Protein phosphorylation sites in Arabidopsis thaliana suspension cells resupplied with phosphate versus phosphite

Arabidopsis thaliana suspension cells were starved of phosphate and then given either phosphate or phosphite. Phosphite is sensed and taken up much like phosphate but cannot be used as a source of phosphorus, so comparing the two separates responses to phosphorus nutrition itself from responses to phosphate sensing and uptake. Phosphopeptides were enriched on titanium dioxide and quantified label-free.

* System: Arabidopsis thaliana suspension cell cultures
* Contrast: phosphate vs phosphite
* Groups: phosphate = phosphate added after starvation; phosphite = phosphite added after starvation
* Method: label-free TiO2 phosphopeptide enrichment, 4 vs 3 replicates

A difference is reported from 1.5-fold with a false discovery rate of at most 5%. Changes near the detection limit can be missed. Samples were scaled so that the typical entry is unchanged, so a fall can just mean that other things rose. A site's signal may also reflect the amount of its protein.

Of 2810 phosphorylation sites tested, 140 were higher and 150 lower in “phosphate” than in “phosphite”.

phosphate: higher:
id	residue	accession	description	fold
At1g76810	Y40	AT1G76810	eukaryotic translation initiation factor 2 (eIF-2) family protein	43x
At1g76810	S47	AT1G76810	eukaryotic translation initiation factor 2 (eIF-2) family protein	33x
RBR1	S675	Q9LKZ3	Retinoblastoma-related protein 1	21x
At2g10950	S301	AT2G10950	BSD domain-containing protein	21x
WDL5	S344 and/or S350	Q94C48	Protein WVD2-like 5	19x
AT5G35430.1	S220	AT5G35430.1	Tetratricopeptide repeat (TPR)-like superfamily protein	17x
At2g10950	S306	AT2G10950	BSD domain-containing protein	16x
At1g15280	S393	AT1G15280	CASC3/Barentsz eIF4AIII binding protein	15x
AT5G43310.5	S761	AT5G43310.5	COP1-interacting protein-like protein	14x
CID7	S72	O64843	Polyadenylate-binding protein-interacting protein 7	13x
At3g05130	S40	AT3G05130	paramyosin-like protein	13x
VIP1	S435 and/or S437	F4J8C6	Inositol hexakisphosphate and diphosphoinositol-pentakisphosphate kinase VIP1	13x
AT5G43310.5	S755	AT5G43310.5	COP1-interacting protein-like protein	13x
At3g05130	S37 and/or S41	AT3G05130	paramyosin-like protein	12x
At4g28230	S218	AT4G28230	At4g28230	11x
AT5G35430.1	S223	AT5G35430.1	Tetratricopeptide repeat (TPR)-like superfamily protein	11x
SPS2	S693	Q9FY54	Probable sucrose-phosphate synthase 2	11x
At4g12770	S425	Q0WQ57	Auxilin-related protein 2	10x
At1g15280	S396	AT1G15280	CASC3/Barentsz eIF4AIII binding protein	10x
At4g33400	S61	AT4G33400	Vacuolar import/degradation%2C Vid27-related protein	10x
At1g15280	S397	AT1G15280	CASC3/Barentsz eIF4AIII binding protein	10x
At4g39680	S432	AT4G39680	SAP domain-containing protein	10x
VCR	S815	Q9LTT9	Varicose-related protein	9.6x
FIP2	S83	O23550	Protein FIP2	9.6x
SCD2	T126	Q8RWD5	Coiled-coil domain-containing protein SCD2	9.2x
SCD2	S130	Q8RWD5	Coiled-coil domain-containing protein SCD2	9.1x
At4g28230	S220	AT4G28230	At4g28230	9x
CAMTA5	T307	O23463	Calmodulin-binding transcription activator 5	8.4x
SCD2	S128	Q8RWD5	Coiled-coil domain-containing protein SCD2	8.3x
At2g45460	S21	AT2G45460	SMAD/FHA domain-containing protein	8.3x
APUM2	S288	Q9ZW06	Pumilio homolog 2	8.2x
At2g45460	S15	AT2G45460	SMAD/FHA domain-containing protein	8.2x
PRAF1	S798	Q947D2	PH, RCC1 and FYVE domains-containing protein 1	8x
At5g27330	S36 and/or S39 and/or S40	AT5G27330	Prefoldin chaperone subunit family protein	7.8x
At3g55060	S63	AT3G55060	CAP-gly domain linker	7.8x
ILA	S2684 and/or S2687 and/or S2689	F4I893	Protein ILITYHIA	7.8x
PRAF1	S792	Q947D2	PH, RCC1 and FYVE domains-containing protein 1	7.8x
At4g33400	S62	AT4G33400	Vacuolar import/degradation%2C Vid27-related protein	7.7x
At5g19900	S273	AT5G19900	PRLI-interacting factor	7.7x
PLL1	S92	O82302	Protein phosphatase 2C 29	7.6x
At4g14310	S103	F4JUQ2	KIN14B-interacting protein At4g14310	7.5x
At2g02170	S173	AT2G02170	Remorin family protein	6.9x
At2g02170	S174	AT2G02170	Remorin family protein	6.9x
At5g60460	S48	AT5G60460	Preprotein translocase Sec%2C Sec61-beta subunit protein	6.9x
SIK1	S147	O24527	Serine/threonine-protein kinase 1	6.7x
HAG1	S76	Q9AR19	Histone acetyltransferase GCN5	6.7x
At1g15280	S395	AT1G15280	CASC3/Barentsz eIF4AIII binding protein	6.7x
At3g21290	S224 and/or S225	AT3G21290	dentin sialophosphoprotein-like protein	6.6x
At5g47430	S872	B9DFV2	E3 ubiquitin ligase PQT3-like	6.5x
At1g73350	S97	AT1G73350	ankyrin repeat protein	6.4x
KIN12F	T680	F4JDI6	Kinesin-like protein KIN-12F	6.2x
PECT1	S205	Q9ZVI9	Ethanolamine-phosphate cytidylyltransferase	6.2x
GAD1	S16	Q42521	Glutamate decarboxylase 1	6.1x
CBSCBSPB3	S37	Q9LF97	CBS domain-containing protein CBSCBSPB3	6.1x
AT5G01400.2	T216	AT5G01400.2	HEAT repeat-containing protein	6x
PPA5	S28	O82597	Soluble inorganic pyrophosphatase 5	6x
PDS5A	S1274	B6EUB3	Sister chromatid cohesion protein PDS5 homolog A	6x
VLN4	S775	O65570	Villin-4	5.9x
CBSCBSPB3	T42	Q9LF97	CBS domain-containing protein CBSCBSPB3	5.8x
At2g32240	S1271	AT2G32240	early endosome antigen	5.8x
PPA5	S29	O82597	Soluble inorganic pyrophosphatase 5	5.8x
At5g49470	S15 and/or S18 and/or S21	AT5G49470	PAS domain-containing protein tyrosine kinase family protein	5.7x
DEGP9	S39	Q9FL12	Protease Do-like 9	5.5x
IQD14	S211	Q8LPG9	Protein IQ-DOMAIN 14	5.4x
VLN4	T807	O65570	Villin-4	5.3x
UBP24	S118 and/or S120	Q9FPS3	Ubiquitin carboxyl-terminal hydrolase 24	5.2x
IQD14	S206	Q8LPG9	Protein IQ-DOMAIN 14	5.1x
VLN4	S773	O65570	Villin-4	5.1x
AT4G14920.2	S472	AT4G14920.2	Acyl-CoA N-acyltransferase with RING/FYVE/PHD-type zinc finger protein	5.1x
ROPGAP7	T561	Q8RWQ4	Rho GTPase-activating protein 7	5.1x
CUV	S246 and/or T251	F4K2E9	Pre-mRNA-splicing factor ATP-dependent RNA helicase DEAH7	5x
At5g05010	S187	Q93Y22	Coatomer subunit delta	4.9x
At1g59710	S199	AT1G59710	actin cross-linking protein (DUF569)	4.9x
AT1G50120.1	S265	AT1G50120.1	immunoglobulin	4.9x
BZIP16	S155	Q501B2	bZIP transcription factor 16	4.8x
CYP63	S558	Q9LY75	Peptidyl-prolyl cis-trans isomerase CYP63	4.7x
CBSCBSPB3	S407	Q9LF97	CBS domain-containing protein CBSCBSPB3	4.7x
At4g39680	S439	AT4G39680	SAP domain-containing protein	4.7x
PSD3	S31	A4GNA8	Phosphatidylserine decarboxylase proenzyme 3	4.6x
At2g47970	S92	O82264	NPL4-like protein 2	4.6x
PSD3	S35	A4GNA8	Phosphatidylserine decarboxylase proenzyme 3	4.6x
LARP1A	S378	Q940X9	La-related protein 1A	4.6x
IQD32	S746	Q9FXI5	Protein IQ-DOMAIN 32	4.5x
CLC-C	S27 and/or S34	Q96282	Chloride channel protein CLC-c	4.5x
At4g01290	S73 and/or S77	AT4G01290	chorismate synthase	4.5x
IQD14	S216	Q8LPG9	Protein IQ-DOMAIN 14	4.5x
AT5G01400.2	T224	AT5G01400.2	HEAT repeat-containing protein	4.5x
VLN4	S777	O65570	Villin-4	4.5x
PIP2-7	S276	P93004	Aquaporin PIP2-7	4.4x
DEGP9	S35	Q9FL12	Protease Do-like 9	4.4x
PLL1	S89	O82302	Protein phosphatase 2C 29	4.3x
CPK8	Y27 and/or T38	Q42438	Calcium-dependent protein kinase 8	4.3x
VCR	S876	Q9LTT9	Varicose-related protein	4.3x
PLL1	S91	O82302	Protein phosphatase 2C 29	4.3x
CAMTA5	S324	O23463	Calmodulin-binding transcription activator 5	4.2x
At1g59710	S204	AT1G59710	actin cross-linking protein (DUF569)	4.2x
BZIP16	T160	Q501B2	bZIP transcription factor 16	4.2x
NUCL1	S413	Q9FVQ1	Nucleolin 1	4.2x
AT5G01400.2	S223	AT5G01400.2	HEAT repeat-containing protein	4.1x
SCL28	S195	Q1PDV2	Serine/arginine-rich SC35-like splicing factor SCL28	4.1x
AT5G35430.1	S228	AT5G35430.1	Tetratricopeptide repeat (TPR)-like superfamily protein	4.1x
PAGR	S8 and/or S9	Q9LIN9	Protein PECTIC ARABINOGALACTAN SYNTHESIS-RELATED	4.1x
AT5G43310.5	S753	AT5G43310.5	COP1-interacting protein-like protein	4x
BSK3	S210	Q8W4L3	Serine/threonine-protein kinase BSK3	4x
VPS9A	S309	Q9LT31	Vacuolar protein sorting-associated protein 9A	3.9x
IQD14	S498 and/or S501	Q8LPG9	Protein IQ-DOMAIN 14	3.9x
NUCL1	S411	Q9FVQ1	Nucleolin 1	3.9x
AT3G50590.2	S1132	AT3G50590.2	Transducin/WD40 repeat-like superfamily protein	3.8x
At2g47970	S104	O82264	NPL4-like protein 2	3.6x
PAT1H2	S365	Q94C98	Protein PAT1 homolog 2	3.6x
At4g28230	S222	AT4G28230	At4g28230	3.6x
AT5G53440.2	T820	AT5G53440.2	LOW protein: zinc finger CCCH domain protein	3.5x
IQD14	S142	Q8LPG9	Protein IQ-DOMAIN 14	3.5x
PAT1H2	S357	Q94C98	Protein PAT1 homolog 2	3.5x
AT3G50590.2	S1133	AT3G50590.2	Transducin/WD40 repeat-like superfamily protein	3.4x
LARP1A	S493	Q940X9	La-related protein 1A	3.4x
LARP1A	T487	Q940X9	La-related protein 1A	3.4x
BZIP16	S152	Q501B2	bZIP transcription factor 16	3.3x
VCS	S830	Q9LTT8	Enhancer of mRNA-decapping protein 4	3.3x
AT1G50120.1	S264	AT1G50120.1	immunoglobulin	3.3x
PUX13	S285	Q9C5G7	Plant UBX domain-containing protein 13	3.2x
PIP2-7	S273	P93004	Aquaporin PIP2-7	3.2x
LDL3	S1434	F4JLS1	Lysine-specific histone demethylase 1 homolog 3	3.1x
CSLD5	S38 and/or S48	Q9SRW9	Cellulose synthase-like protein D5	3.1x
CSLD2	S12	Q9LFL0	Cellulose synthase-like protein D2	3.1x
At3g58630	S139	AT3G58630	sequence-specific DNA binding transcription factor	3x
AT1G67630.1	Y137 and/or S138 and/or T139	AT1G67630.1	DNA polymerase alpha 2	3x
VCR	S812	Q9LTT9	Varicose-related protein	2.8x
PDPK1	S382 and/or S385	Q9XF67	3-phosphoinositide-dependent protein kinase 1	2.8x
HAG1	T75	Q9AR19	Histone acetyltransferase GCN5	2.8x
VCS	S824	Q9LTT8	Enhancer of mRNA-decapping protein 4	2.7x
RS2Z33	S211 and/or S219	Q8VYA5	Serine/arginine-rich splicing factor RS2Z33	2.6x
AT1G67580.2	T311	AT1G67580.2	Protein kinase superfamily protein	2.6x
AT1G67580.2	T308	AT1G67580.2	Protein kinase superfamily protein	2.6x
HAG1	S84	Q9AR19	Histone acetyltransferase GCN5	2.6x
LDL3	Y1428	F4JLS1	Lysine-specific histone demethylase 1 homolog 3	2.5x
PUX9	S224	Q4V3D3	Plant UBX domain-containing protein 9	2.3x
WDL4	S242	Q9SJ62	Protein WVD2-like 4	2.3x
PUX9	S214	Q4V3D3	Plant UBX domain-containing protein 9	2.3x
PAT1H1	S354	F4J077	Protein PAT1 homolog 1	2.2x

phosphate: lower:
gene	residue	protein_id	description	fold
At2g29210	S629	AT2G29210	splicing factor PWI domain-containing protein	62x
FKBP43	S147	F4J9Q6	Peptidyl-prolyl cis-trans isomerase FKBP43	41x
ERF1-2	S425	Q9LPV8	Eukaryotic peptide chain release factor subunit 1-2	39x
At2g29210	S622	AT2G29210	splicing factor PWI domain-containing protein	33x
At2g29210	S631	AT2G29210	splicing factor PWI domain-containing protein	31x
At2g29210	S620	AT2G29210	splicing factor PWI domain-containing protein	28x
PHT1-4	S524	Q96303	Inorganic phosphate transporter 1-4	27x
At3g62140	S210	AT3G62140	NEFA-interacting nuclear protein	23x
At2g29210	S531 and/or T533	AT2G29210	splicing factor PWI domain-containing protein	21x
CYP95	S630	Q8RWY7	Peptidyl-prolyl cis-trans isomerase CYP95	17x
PWP2	S275	Q8VYZ5	Periodic tryptophan protein 2	16x
RS2Z33	S271	Q8VYA5	Serine/arginine-rich splicing factor RS2Z33	16x
CYP95	S389 and/or S393	Q8RWY7	Peptidyl-prolyl cis-trans isomerase CYP95	15x
RPS6A	S237	O48549	Small ribosomal subunit protein eS6z	14x
SCL30A	S235	Q9LHP2	Serine/arginine-rich SC35-like splicing factor SCL30A	14x
RH40	S1013	Q9SQV1	DEAD-box ATP-dependent RNA helicase 40	13x
SR30	S221	Q9XFR5	Serine/arginine-rich splicing factor SR30	13x
SR30	S219	Q9XFR5	Serine/arginine-rich splicing factor SR30	13x
At1g73460	S431	AT1G73460	Protein kinase superfamily protein	13x
FIP2	S105	O23550	Protein FIP2	12x
CYP95	S632	Q8RWY7	Peptidyl-prolyl cis-trans isomerase CYP95	12x
EML3	S390	F4K2F0	Protein EMSY-LIKE 3	12x
SCL33	Y163	Q9SEU4	Serine/arginine-rich SC35-like splicing factor SCL33	11x
RPS6A	S240	O48549	Small ribosomal subunit protein eS6z	11x
At4g26650	S294	AT4G26650	RNA-binding (RRM/RBD/RNP motifs) family protein	11x
RPS6B	S237	P51430	Small ribosomal subunit protein eS6y	11x
RH40	S1017	Q9SQV1	DEAD-box ATP-dependent RNA helicase 40	11x
SR34	S287 and/or S290	O22315	Serine/arginine-rich-splicing factor SR34	10x
RS2Z33	S256	Q8VYA5	Serine/arginine-rich splicing factor RS2Z33	10x
SCL30A	S243	Q9LHP2	Serine/arginine-rich SC35-like splicing factor SCL30A	10x
NET1C	S1110	Q9ZQX8	Protein NETWORKED 1C	10x
SR30	S225	Q9XFR5	Serine/arginine-rich splicing factor SR30	9.9x
MKP1	S558	Q9C5S1	Protein-tyrosine-phosphatase MKP1	9.9x
At5g18310	S51 and/or S54	AT5G18310	ubiquitin hydrolase	9.5x
TIF3B1	S684	Q9C5Z1	Eukaryotic translation initiation factor 3 subunit B	9.4x
GRIK2	S38	Q5HZ38	Serine/threonine-protein kinase GRIK2	9.3x
CLPX1	S562	Q9FK07	CLP protease regulatory subunit CLPX1, mitochondrial	8.9x
At5g49400	S146	AT5G49400	zinc knuckle (CCHC-type) family protein	8.8x
At4g22670	S89	Q93YR3	FAM10 family protein At4g22670	8.7x
CYP95	T695	Q8RWY7	Peptidyl-prolyl cis-trans isomerase CYP95	8.5x
At3g23900	S659	AT3G23900	RNA recognition motif (RRM)-containing protein	8x
CYP95	S759	Q8RWY7	Peptidyl-prolyl cis-trans isomerase CYP95	8x
VQ4	S215 and/or T219	Q5M750	VQ motif-containing protein 4	7.9x
RH40	S1015	Q9SQV1	DEAD-box ATP-dependent RNA helicase 40	7.8x
RPS6B	S241	P51430	Small ribosomal subunit protein eS6y	7.6x
BHP	S453	Q93Z30	Serine/threonine-protein kinase 12	7.6x
LARP1A	T620	Q940X9	La-related protein 1A	7.5x
CYP95	S479	Q8RWY7	Peptidyl-prolyl cis-trans isomerase CYP95	7.5x
At5g46780	S195 and/or S207	AT5G46780	VQ motif-containing protein	7.5x
TOR1L4	S314	Q93ZH1	TORTIFOLIA1-like protein 4	7.3x
At2g34970	T514	AT2G34970	Trimeric LpxA-like enzyme	7.2x
GC6	S911	B0F9L4	Golgin candidate 6	7.2x
CYP95	S546	Q8RWY7	Peptidyl-prolyl cis-trans isomerase CYP95	7.2x
DRP2B	S843	Q9LQ55	Dynamin-2B	7.1x
AT5G50350.1	S223 and/or S225	AT5G50350.1	hypothetical protein	7.1x
CYP95	S698	Q8RWY7	Peptidyl-prolyl cis-trans isomerase CYP95	7x
CFM9	S360 and/or S371	Q9LT57	CRM-domain containing factor CFM9, mitochondrial	7x
RS2Z33	S174 and/or S176	Q8VYA5	Serine/arginine-rich splicing factor RS2Z33	7x
HMGB3	S134	P93047	High mobility group B protein 3	6.9x
CYP95	S548	Q8RWY7	Peptidyl-prolyl cis-trans isomerase CYP95	6.9x
PWP2	S693	Q8VYZ5	Periodic tryptophan protein 2	6.8x
CYP95	S696	Q8RWY7	Peptidyl-prolyl cis-trans isomerase CYP95	6.7x
At3g58760	Y456	AT3G58760	Integrin-linked protein kinase family	6.6x
At3g23900	S661	AT3G23900	RNA recognition motif (RRM)-containing protein	6.6x
SLAH2	S8 and/or S12	Q9ASQ7	S-type anion channel SLAH2	6.4x
RS2Z33	S253	Q8VYA5	Serine/arginine-rich splicing factor RS2Z33	6.3x
At3g13990	S448	AT3G13990	dentin sialophosphoprotein%2C putative (DUF1296)	6.2x
AT5G53440.2	S797	AT5G53440.2	LOW protein: zinc finger CCCH domain protein	6.1x
At1g47970	S187	AT1G47970	nucleolin	6.1x
At2g40430	S214	O22892	Ribosome biogenesis protein NOP53	6x
IP5P3	S210 and/or S214	Q8H0Z6	Type IV inositol polyphosphate 5-phosphatase 3	5.9x
PLPZETA2	S632	Q9M9W8	Phospholipase D zeta 2	5.9x
RPS6A	S241	O48549	Small ribosomal subunit protein eS6z	5.8x
At3g07660	T262	AT3G07660	flocculation protein (DUF1296)	5.7x
SR45A	Y309	Q84TH4	Serine/arginine-rich splicing factor SR45a	5.5x
At2g27090	S224	AT2G27090	bZIP transcription factor (DUF630 and DUF632)	5.4x
CYP95	S702	Q8RWY7	Peptidyl-prolyl cis-trans isomerase CYP95	5.4x
At2g15860	S90 and/or S93	AT2G15860	BAT2 domain protein	5.3x
SCL33	S269	Q9SEU4	Serine/arginine-rich SC35-like splicing factor SCL33	5.2x
XCT	S132	Q8H110	Protein XAP5 CIRCADIAN TIMEKEEPER	5.2x
PDS5A	T1583	B6EUB3	Sister chromatid cohesion protein PDS5 homolog A	5.2x
At4g22730	S350	AT4G22730	Leucine-rich repeat protein kinase family protein	5.1x
NUP107	S1100	Q8L748	Nuclear pore complex protein NUP107	5x
At1g27850	S572	AT1G27850	RUN/FYVE domain protein	4.9x
RPP0B	S305	Q42112	Large ribosomal subunit protein uL10y	4.9x
AT4G02720.1	S29 and/or S31	AT4G02720.1	Ras-induced vulval development antagonist protein	4.9x
PUB4	S462 and/or S465	O22193	U-box domain-containing protein 4	4.9x
BSK8	S20	Q9FHD7	Serine/threonine-protein kinase BSK8	4.9x
IP5P1	S187 and/or S191	Q84MA2	Type I inositol polyphosphate 5-phosphatase 1	4.8x
UBA1B	S69 and/or S71	Q9SHZ5	UBP1-associated proteins 1B	4.8x
SC35	S296	Q9FMG4	Serine/arginine-rich splicing factor SC35	4.6x
At5g18500	S51	Q8LEB6	Probable receptor-like protein kinase At5g18500	4.6x
RH40	S1019	Q9SQV1	DEAD-box ATP-dependent RNA helicase 40	4.6x
At1g01540	S108	Q3EDL4	Probable serine/threonine-protein kinase At1g01540	4.6x
At5g26610	S298	AT5G26610	D111/G-patch domain-containing protein	4.5x
At1g25320	S377	AT1G25320	Leucine-rich repeat protein kinase family protein	4.5x
At5g23890	S264	AT5G23890	GPI-anchored adhesin-like protein	4.4x
At5g16210	T1125 and/or S1140	AT5G16210	HEAT repeat-containing protein	4.4x
RTNLB5	S32	O82352	Reticulon-like protein B5	4.4x
At1g50570	S359 and/or T372	AT1G50570	Calcium-dependent lipid-binding (CaLB domain) family protein	4.4x
At3g49601	S344	AT3G49601	pre-mRNA-splicing factor	4.3x
At3g49601	S341	AT3G49601	pre-mRNA-splicing factor	4.3x
CLC-F	T565	Q8RXR2	Chloride channel protein CLC-f	4.3x
At3g23900	S841	AT3G23900	RNA recognition motif (RRM)-containing protein	4.2x
PXC1	S307	Q9SJQ1	Leucine-rich repeat receptor-like protein kinase PXC1	4.2x
At2g29210	S391	AT2G29210	splicing factor PWI domain-containing protein	4.1x
At2g29210	S393	AT2G29210	splicing factor PWI domain-containing protein	4.1x
SCL33	Y164	Q9SEU4	Serine/arginine-rich SC35-like splicing factor SCL33	4x
WOX4	S40	Q6X7J9	WUSCHEL-related homeobox 4	4x
WOX4	S43	Q6X7J9	WUSCHEL-related homeobox 4	4x
PCK1	T66	Q9T074	Phosphoenolpyruvate carboxykinase (ATP) 1	4x
RTNLB5	S31	O82352	Reticulon-like protein B5	3.9x
SWA2	S674 and/or S675	F4IDC2	Protein SLOW WALKER 2	3.9x
At2g19490	S396	Q9ZUP2	DNA repair protein recA homolog 3, mitochondrial	3.9x
At2g34970	T522	AT2G34970	Trimeric LpxA-like enzyme	3.9x
SCL30A	S227	Q9LHP2	Serine/arginine-rich SC35-like splicing factor SCL30A	3.8x
RPP0C	S308	P57691	Large ribosomal subunit protein uL10x	3.8x
At3g07660	S277	AT3G07660	flocculation protein (DUF1296)	3.8x
At4g08350	S59	Q9STN3	Putative transcription elongation factor SPT5 homolog 1	3.7x
FPG1	S344	O80358	Formamidopyrimidine-DNA glycosylase	3.6x
At2g44020	T488 and/or S495	AT2G44020	Mitochondrial transcription termination factor family protein	3.5x
HDT2	T102 and/or S103 and/or S104	Q56WH4	Histone deacetylase HDT2	3.5x
At5g28040	S11	F4K5T4	Probable transcription factor At5g28040	3.3x
AT1G70770.2	S112	AT1G70770.2	transmembrane protein (Protein of unknown function DUF2359%2C transmembrane)	3.3x
BSK8	S35	Q9FHD7	Serine/threonine-protein kinase BSK8	3.3x
At3g12390	S36	Q9LHG9	Nascent polypeptide-associated complex subunit alpha-like protein 1	3.3x
EBS	S195 and/or S196	F4JL28	Chromatin remodeling protein EBS	3.2x
SCL30	Y209	Q8L3X8	Serine/arginine-rich SC35-like splicing factor SCL30	3.2x
SR45A	S245 and/or S247	Q84TH4	Serine/arginine-rich splicing factor SR45a	3.2x
PCK1	S62	Q9T074	Phosphoenolpyruvate carboxykinase (ATP) 1	3.2x
CHR5	Y392	F4IV99	Protein CHROMATIN REMODELING 5	3.2x
At3g60380	S315 and/or S318	AT3G60380	cotton fiber protein	3.2x
At2g29210	S401 and/or S403	AT2G29210	splicing factor PWI domain-containing protein	3.1x
LARP1A	S649	Q940X9	La-related protein 1A	3.1x
TSN1	S975	Q8VZG7	Ribonuclease TUDOR 1	3x
AT5G50350.1	T384 and/or S388	AT5G50350.1	hypothetical protein	2.9x
At4g22670	S63	Q93YR3	FAM10 family protein At4g22670	2.9x
At2g19490	T392	Q9ZUP2	DNA repair protein recA homolog 3, mitochondrial	2.8x
FPG1	S351	O80358	Formamidopyrimidine-DNA glycosylase	2.7x
At1g68070	S143	AT1G68070	Zinc finger%2C C3HC4 type (RING finger) family protein	2.7x
AT3G49800.1	S48	AT3G49800.1	BSD domain-containing protein	2.7x
At1g15400	S100 and/or S107	Q9XI29	Uncharacterized protein At1g15400	2.6x
PCK1	T65	Q9T074	Phosphoenolpyruvate carboxykinase (ATP) 1	2.6x
At5g13850	S36	Q6ICZ8	Nascent polypeptide-associated complex subunit alpha-like protein 3	2.6x
At3g55600	S104	AT3G55600	Membrane fusion protein Use1	2.5x
At3g23900	S724	AT3G23900	RNA recognition motif (RRM)-containing protein	2.4x
SPS1	S677	Q94BT0	Sucrose-phosphate synthase 1	2.4x
SPS1	S688	Q94BT0	Sucrose-phosphate synthase 1	2.3x
TSN2	S971	Q9FLT0	Ribonuclease TUDOR 2	2.2x
CYP95	S744 and/or S746	Q8RWY7	Peptidyl-prolyl cis-trans isomerase CYP95	2.2x

Many of the sites with lower phosphorylation after phosphate than after phosphite sit on splicing factors, including SR30, SR34, RS2Z33, SCL30A, a PWI-domain splicing factor and the cyclophilin CYP95, and on ribosomal protein S6 at its C-terminal sites. The phosphate transporter PHT1;4 at S524 also belongs to this lower group. Sites that rose with phosphate include two on an eIF-2 family translation factor, the retinoblastoma-related protein RBR1 and the inositol pyrophosphate kinase VIP1.